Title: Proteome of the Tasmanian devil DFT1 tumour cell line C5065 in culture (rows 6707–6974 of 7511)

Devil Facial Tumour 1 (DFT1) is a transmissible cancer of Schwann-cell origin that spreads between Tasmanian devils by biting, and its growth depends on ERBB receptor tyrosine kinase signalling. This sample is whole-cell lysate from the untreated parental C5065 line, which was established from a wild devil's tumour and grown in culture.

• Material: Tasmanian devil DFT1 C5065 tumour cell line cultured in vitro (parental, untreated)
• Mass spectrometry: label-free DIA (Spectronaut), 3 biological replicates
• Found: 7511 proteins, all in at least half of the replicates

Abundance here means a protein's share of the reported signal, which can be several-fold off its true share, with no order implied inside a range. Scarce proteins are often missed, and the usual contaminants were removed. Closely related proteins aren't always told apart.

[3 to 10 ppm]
• POZ/BTB and AT hook containing zinc finger 1 (A0A7N4P656)
• ubiquitinyl hydrolase 1 (A0A7N4PGW7)
• Eukaryotic translation initiation factor 4E nuclear import factor 1 (A0A7N4PGZ4)
• DnaJ heat shock protein family (Hsp40) member B14 (A0A7N4PHQ7)
• DUF4211 domain-containing protein (A0A7N4PTC1)
• Protein MIS12 homolog (A0A7N4PWM5)
• Tonsoku-like protein (A0A7N4PXH6)
• Peptidase A2 domain-containing protein (A0A7N4V4P2)
• Chromo domain-containing protein (A0A7N4V5Z5)
• Tetraspanin (A0A7N4V6W6)
• ABC transporter domain-containing protein (ABCD1)
• Abhydrolase domain containing 3, phospholipase (ABHD3)
• Actin binding LIM protein 1 (ABLIM1)
• Actin-related protein 8 (ACTR8)
• ADAM metallopeptidase with thrombospondin type 1 motif 14 (ADAMTS14)
• Adhesion G protein-coupled receptor L3 (ADGRL3)
• Aftiphilin (AFTPH)
• Axin interactor, dorsalization associated (AIDA)
• Adenylate kinase 5 (AK5)
• AlkB homolog 1, histone H2A dioxygenase (ALKBH1)
• Arachidonate 5-lipoxygenase (ALOX5)
• Angiomotin like 1 (AMOTL1)
• ANKH inorganic pyrophosphate transport regulator (ANKH)
• Ankyrin repeat domain 10 (ANKRD10)
• DNA-(apurinic or apyrimidinic site) endonuclease (APEX2)
• Rho GTPase activating protein 21 (ARHGAP21)
• Rho guanine nucleotide exchange factor 11 (ARHGEF11)
• Ataxin 1 (ATXN1)
• Beta-1,4-galactosyltransferase (B4GALT3)
• BRCA1 associated RING domain 1 (BARD1)
• Branched-chain-amino-acid aminotransferase (BCAT1)
• BCL2 like 11 (BCL2L11)
• Biogenesis of lysosome-related organelles complex 1 subunit 5 (BLOC1S5)
• Biliverdin reductase A (BLVRA)
• Metalloendopeptidase (BMP1)
• BLOC-1-related complex subunit 7 (BORCS7)
• Chromosome 18 open reading frame 25 (C18orf25)
• C1GALT1 specific chaperone 1 (C1GALT1C1)
• Chromosome 1 open reading frame 74 (C1orf74)
• Uncharacterized protein (C3H3orf33)
• Calcium activated nucleotidase 1 (CANT1)
• Protein CASC3 (CASC3)
• G2/mitotic-specific cyclin-B1 (CCNB1)
• Cyclin B2 (CCNB2)
• Cyclin N-terminal domain-containing protein (CCNB3)
• Cyclin D2 (CCND2)
• Centriolar coiled-coil protein 110 (CCP110)
• Codanin 1 (CDAN1)
• Cell division cycle associated 5 (CDCA5)
• Cell division cycle associated 7 (CDCA7)
• Cadherin domain-containing protein (CDH3)
• Cell adhesion associated, oncogene regulated (CDON)
• Cerebellar degeneration related protein 2 (CDR2)
• Kinesin motor domain-containing protein (CENPE)
• Centromere protein H C-terminal domain-containing protein (CENPH)
• Centrosomal protein of 290kDa coiled-coil region domain-containing protein (CEP290)
• Centrosomal protein of 76 kDa (CEP76)
• Cerebral endothelial cell adhesion molecule (CERCAM)
• Chromosome transmission fidelity factor 18 (CHTF18)
• Matrin-type domain-containing protein (CIZ1)
• Cordon-bleu WH2 repeat protein like 1 (COBLL1)
• Cellular retinoic acid binding protein 2 (CRABP2)
• NADH-cytochrome b5 reductase (CYB5R1)
• Dishevelled associated activator of morphogenesis 1 (DAAM1)
• Discoidin, CUB and LCCL domain containing 2 (DCBLD2)
• Deoxycytidine kinase (DCK)
• DCN1-like protein (DCUN1D4)
• DDHD domain containing 1 (DDHD1)
• UDENN domain-containing protein (DENND1A)
• DENN domain containing 2A (DENND2A)
• DGCR8 microprocessor complex subunit (DGCR8)
• D-glutamate cyclase (DGLUCY)
• Discs large MAGUK scaffold protein 4 (DLG4)
• DnaJ heat shock protein family (Hsp40) member C15 (DNAJC15)
• DnaJ homolog subfamily C member 25 (DNAJC25)
• Diphthine--ammonia ligase (DPH6)
• Dual specificity phosphatase 14 (DUSP14)
• Dual specificity protein phosphatase (DUSP5)
• TNFR-Cys domain-containing protein (EDA2R)
• mannosyl-glycoprotein endo-beta-N-acetylglucosaminidase (ENGASE)
• receptor protein-tyrosine kinase (EPHA2)
• ERCC excision repair 6, chromatin remodeling factor (ERCC6)
• Rab-GAP TBC domain-containing protein (EVI5L)
• Exostosin glycosyltransferase 2 (EXT2)
• [histone H3]-lysine(27) N-trimethyltransferase (EZH1)
• Protein FAM32A (FAM32A)
• Dipeptidyl peptidase 4 (FAP)
• Tyrosine-protein kinase (FES)
• Fasciculation and elongation protein zeta 2 (FEZ2)
• Tyrosine-protein kinase (FGR)
• FHF complex subunit HOOK interacting protein 2B (FHIP2B)
• UDENN FNIP1/2-type domain-containing protein (FNIP1)
• FOS like 2, AP-1 transcription factor subunit (FOSL2)
• Fork-head domain-containing protein (FOXJ2)
• Forkhead box J3 (FOXJ3)
• Sushi domain-containing protein (G3VJB1)
• UDENN domain-containing protein (G3X386)
• Large ribosomal subunit protein mL64 (GADD45GIP1)
• Gap junction protein (GJA1)
• Gliomedin (GLDN)
• Myb-like domain-containing protein (GON4L)
• RAB6-interacting golgin (GORAB)
• glutathione transferase (GSTM3)
• General transcription factor IIIC subunit 6 (GTF3C6)
• GTP binding protein 2 (GTPBP2)
• G2 and S phase-expressed protein 1 N-terminal domain-containing protein (GTSE1)
• GTP binding elongation factor GUF1 (GUF1)
• Glucoside xylosyltransferase 2 (GXYLT2)
• HAUS augmin-like complex subunit 8 (HAUS8)
• Histone deacetylase 8 (HDAC8)
• Hdc homolog, cell cycle regulator (HECA)
• HECT domain E3 ubiquitin protein ligase 3 (HECTD3)
• Inhibitor of Bruton tyrosine kinase (IBTK)
• Alpha-L-iduronidase (IDUA)
• Interferon related developmental regulator 1 (IFRD1)
• Intraflagellar transport 20 (IFT20)
• Intraflagellar transport 80 (IFT80)
• Immunoglobulin mu DNA binding protein 2 (IGHMBP2)
• Inhibitor of growth protein (ING3)
• Inhibitor of growth protein (ING5)
• Chromatin-remodeling ATPase INO80 (INO80)
• phosphoinositide 5-phosphatase (INPP5B)
• Histone acetyltransferase (KAT8)
• Kelch-like ECH-associated protein 1 (KEAP1)
• Kinesin-like protein (KIF3C)
• Kinesin family member 7 (KIF7)
• Kelch like family member 23 (KLHL23)
• Kelch like family member 41 (KLHL41)
• Keratin 19 (KRT19)
• non-specific serine/threonine protein kinase (KSR1)
• Ligand dependent nuclear receptor corepressor (LCOR)
• Lin-9 DREAM MuvB core complex component (LIN9)
• Polypeptide N-acetylgalactosaminyltransferase (LOC100913276)
• F-box domain-containing protein (LOC100918797)
• Netrin-1 (LOC100920534)
• C2H2-type domain-containing protein (LOC100920817)
• MCP methyltransferase CheR-type SAM-binding domain-containing protein (LOC100927648)
• tRNA (uracil(54)-C(5))-methyltransferase (LOC100928618)
• Baculoviral IAP repeat containing 2 (LOC100933131)
• Zinc finger protein 445 (LOC100933293)
• Lysyl oxidase homolog (LOXL3)
• Leucine rich repeat containing 1 (LRRC1)
• Leucine-rich repeat-containing protein 42 (LRRC42)
• Leucine rich repeat containing 8 VRAC subunit C (LRRC8C)
• Leucine zipper like transcription regulator 1 (LZTR1)
• Leucine zipper putative tumor suppressor 2 (LZTS2)
• Membrane associated guanylate kinase, WW and PDZ domain containing 1 (MAGI1)
• Mitogen-activated protein kinase kinase 5 (MAP2K5)
• Mbt domain containing 1 (MBTD1)
• Calcium uniporter regulatory subunit MCUb (MCUB)
• Mediator of RNA polymerase II transcription subunit 7 (MED7)
• Multiple EGF like domains 8 (MEGF8)
• E3 ubiquitin-protein ligase (MGRN1)
• MIF4G domain containing (MIF4GD)
• SANTA domain-containing protein (MIS18BP1)
• Myb/SANT DNA binding domain containing 7 (MSANTD7)
• MSL complex subunit 3 (MSL3)
• Neurobeachin like 2 (NBEAL2)
• Condensin-2 complex subunit H2 (NCAPH2)
• Neuroepithelial cell transforming 1 (NET1)
• Nuclear factor of activated T cells 5 (NFAT5)
• Nuclear factor of activated T cells 2 (NFATC2)
• Natural killer cell triggering receptor (NKTR)
• Neuropilin (NRP1)
• Neuronal vesicle trafficking associated 1 (NSG1)
• Oligophrenin-1 (OPHN1)
• Oxysterol-binding protein (OSBPL7)
• Pannexin (PANX1)
• 6-phosphofructo-2-kinase domain-containing protein (PFKFB3)
• Glycoside hydrolase family 65 central catalytic domain-containing protein (PGGHG)
• PHD finger protein 20-like protein 1 (PHF20L1)
• Phosphorylase b kinase regulatory subunit (PHKA2)
• GPI ethanolamine phosphate transferase 1 (PIGN)
• Pirin (PIR)
• Phosphatidylinositol transfer protein membrane associated 2 (PITPNM2)
• PBX/knotted 1 homeobox 1 (PKNOX1)
• 1-alkyl-2-acetylglycerophosphocholine esterase (PLA2G7)
• Pleckstrin homology domain containing A3 (PLEKHA3)
• Protein phosphatase, Mg2+/Mn2+ dependent 1H (PPM1H)
• Protein phosphatase 1 regulatory subunit 13B (PPP1R13B)
• PR domain zinc finger protein 10 (PRDM10)
• Association with the SNF1 complex (ASC) domain-containing protein (PRKAB2)
• Homologous-pairing protein 2 homolog (PSMC3IP)
• Protein tyrosine phosphatase receptor type E (PTPRE)
• protein-tyrosine-phosphatase (PTPRS)
• PWWP domain containing 2A (PWWP2A)
• PX domain containing 1 (PXDC1)
• RAN binding protein 10 (RANBP10)
• Ras association (RalGDS/AF-6) and pleckstrin homology domains 1 (RAPH1)
• Ras association domain family member 8 (RASSF8)
• RING-type E3 ubiquitin transferase (RC3H2)
• Ring finger and WD repeat domain 3 (RFWD3)
• Regulatory factor X1 (RFX1)
• Regulator of cell cycle (RGCC)
• Regulator of G protein signaling 12 (RGS12)
• Ras homolog family member Q (RHOQ)
• Ras like without CAAX 1 (RIT1)
• RLF zinc finger (RLF)
• E3 ubiquitin-protein ligase RNF114 (RNF114)
• Ring finger protein 213 (RNF213)
• Renalase, FAD dependent amine oxidase (RNLS)
• Roundabout guidance receptor 1 (ROBO1)
• RNA polymerase II subunit B1 CTD phosphatase RPAP2 homolog (RPAP2)
• Rhotekin 2 (RTKN2)
• Runt-related transcription factor (RUNX2)
• RWD domain-containing protein 3 (RWDD3)
• S-phase cyclin A associated protein in the ER (SCAPER)
• Scm polycomb group protein homolog 1 (SCMH1)
• SCY1 like pseudokinase 3 (SCYL3)
• Small EDRK-rich factor 2 (SERF2)
• SH3 domain containing 19 (SH3D19)
• SH3 and multiple ankyrin repeat domains 3 (SHANK3)
• SNF2 histone linker PHD RING helicase (SHPRH)
• Signal induced proliferation associated 1 like 2 (SIPA1L2)
• Solute carrier family 16 member 7 (SLC16A7)
• Solute carrier family 2 member 8 (SLC2A8)
• Major facilitator superfamily (MFS) profile domain-containing protein (SLC37A3)
• Solute carrier family 7 member 6 (SLC7A6)
• Sorting nexin 14 (SNX14)
• Sorbin and SH3 domain containing 2 (SORBS2)
• Spermatogenesis associated 5 like 1 (SPATA5L1)
• Protein Spindly (SPDL1)
• Spindlin interactor and repressor of chromatin binding (SPINDOC)
• SLIT-ROBO Rho GTPase activating protein 2 (SRGAP2)
• Serine/threonine kinase 36 (STK36)
• Syntabulin (SYBU)
• Protein kinase domain-containing protein (TAOK2)
• threonine--tRNA ligase (TARS3)
• TBC1 domain family member 2 (TBC1D2)
• TBC1 domain family member 20 (TBC1D20)
• Transcription factor EB (TFEB)
• receptor protein serine/threonine kinase (TGFBR1)
• Transforming growth factor beta receptor 3 (TGFBR3)
• Trimethylguanosine synthase (TGS1)
• Thrombospondin 2 (THBS2)
• Talin rod domain containing 1 (TLNRD1)
• Toll-like receptor 2 (TLR2)
• Transmembrane BAX inhibitor motif containing 1 (TMBIM1)
• Transmembrane and coiled-coil domain family 1 (TMCC1)
• Transmembrane and coiled-coil domain family 3 (TMCC3)
• Transmembrane protein 141 (TMEM141)
• Transmembrane protein 39B (TMEM39B)
• Torsin family 4 member A (TOR4A)
• TP53 regulated inhibitor of apoptosis 1 (TRIAP1)
• tRNA:m(4)X modification enzyme TRM13 (TRMT13)
• tRNA selenocysteine 1-associated protein 1 (TRNAU1AP)
• non-specific serine/threonine protein kinase (TRPM7)
• Tetraspanin (TSPAN5)
• TELO2 interacting protein 1 (TTI1)
• TELO2 interacting protein 2 (TTI2)
• Gamma-tubulin complex component (TUBGCP5)
• HECT-type E3 ubiquitin transferase (UBE3B)
• UBX domain protein 2B (UBXN2B)
• UV radiation resistance associated (UVRAG)
• UV-stimulated scaffold protein A (UVSSA)
• Vacuolar protein sorting 13 homolog B (VPS13B)
• Xin actin binding repeat containing 1 (XIRP1)
• Xyloside xylosyltransferase 1 (XXYLT1)
• Zinc finger CCHC-type containing 10 (ZCCHC10)
• Zinc finger CCHC-type containing 9 (ZCCHC9)
• Zinc finger CCHC-type and RNA-binding motif-containing protein 1 (ZCRB1)
• Palmitoyltransferase (ZDHHC13)
• Zinc finger protein 384 (ZNF384)
• Zinc finger protein 446 (ZNF446)
• Zinc finger protein 516 (ZNF516)
• Zinc finger HIT-type containing 1 (ZNHIT1)
• HIT-type domain-containing protein (ZNHIT6)
• SWIM-type domain-containing protein (ZSWIM9)